LOC395611, Glutathione transferase in Gallus gallus

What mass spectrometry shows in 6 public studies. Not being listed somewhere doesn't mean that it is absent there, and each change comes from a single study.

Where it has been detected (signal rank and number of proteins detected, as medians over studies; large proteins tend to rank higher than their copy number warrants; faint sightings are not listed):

liver [rank 260 of 5300 (1 study)]
embryonic fibroblasts [rank 500 of 2300 (1 study)]
midbrain [rank 960 of 5800 (1 study)]
brain [rank 2000 of 6300 (1 study)]
chondrogenic micromass culture [rank 2200 of 5900 (1 study)]

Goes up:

day 15 vs day 1 of chondrogenic culture, in chondrogenic micromass cultures from chicken embryonic limb bud chondroprogenitor cells: 11x (n=3)
day 6 vs day 1 of chondrogenic culture, in chondrogenic micromass cultures from chicken embryonic limb bud chondroprogenitor cells: 4x (n=3)

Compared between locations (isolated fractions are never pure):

migrasomes (collagen) vs cell body, in Gallus gallus embryo cells: 1.9x lower (n=3)
migrasomes (trypsin) vs cell body, in Gallus gallus embryo cells: 2x lower (n=2)